**Water-soluble metabolites of 1-month-old wild-type human iPSC-derived brain organoids, negative-ion HILIC**

Brain organoids were grown for one month from unedited human induced pluripotent stem cells and served as the wild-type reference in a study modelling glioblastoma. Organoids were rinsed in cold ammonium acetate, snap-frozen, and polar metabolites were measured by HILIC LC-MS in negative-ion mode, which mainly covers acids, sugar phosphates and nucleotides.

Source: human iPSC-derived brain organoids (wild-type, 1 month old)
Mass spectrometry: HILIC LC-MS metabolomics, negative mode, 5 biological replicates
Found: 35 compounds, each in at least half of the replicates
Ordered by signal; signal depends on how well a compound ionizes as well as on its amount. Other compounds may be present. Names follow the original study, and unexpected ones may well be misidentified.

1. Lactic acid
2. N-Acetylaspartic acid
3. Alanine
4. Glutamic acid
5. myo-Inositol
6. Malic acid
7. Citric acid
8. 2-Oxoglutaric acid
9. Serine
10. Glycerol 3-phosphate
11. Glutathione
12. cis-Aconitic acid
13. Glucose 6-phosphate
14. 2-Hydroxyglutaric acid
15. 3-Hydroxybutyric acid
16. UDP-N-acetylglucosamine
17. Phosphoenolpyruvic acid
18. Dihydroxyacetone phosphate
19. UMP
20. Fumaric acid
21. Asparagine
22. N-Carbamoylaspartic acid
23. Gluconic acid
24. Uridine
25. Xanthine
26. Sedoheptulose 7-phosphate
27. 3-Phosphoglyceric acid
28. Glutathione disulfide
29. Ribose 5-phosphate
30. Glucosamine 6-phosphate
31. UDP-glucose
32. Hypotaurine
33. GMP
34. IMP
35. Fructose 1,6-bisphosphate

Lactic acid tops the list, followed by N-acetylaspartic acid, a metabolite made mainly by neurons. Alanine, glutamic acid, myo-inositol and TCA-cycle intermediates such as malic, citric and 2-oxoglutaric acid come next, and together they fit immature neural tissue. Only a few dozen polar metabolites were measured in this mode.